stnB (Protein stoned-B) in Drosophila melanogaster [Q24212]

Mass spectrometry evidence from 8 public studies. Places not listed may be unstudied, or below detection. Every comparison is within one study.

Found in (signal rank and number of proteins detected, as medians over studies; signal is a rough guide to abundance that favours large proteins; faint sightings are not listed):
• head | rank 380 of 4600 (4 studies, 260 to 760)
• whole body | rank 2100 of 4900 (2 studies, 2100 to 2200)
• S2R+ cells | rank 2300 of 4200 (1 study)

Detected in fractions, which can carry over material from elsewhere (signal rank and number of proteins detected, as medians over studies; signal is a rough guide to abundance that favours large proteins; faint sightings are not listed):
• brain, mitochondria | rank 250 of 2000 (1 study)

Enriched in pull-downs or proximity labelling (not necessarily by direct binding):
• streptavidin pull-downs of biotinylated proteins from flies with pan-neuronal expression of TurboID-Rab2 | active TurboID-Rab2 Q65L vs inactive TurboID-Rab2 S20N | 2.1x (n=4)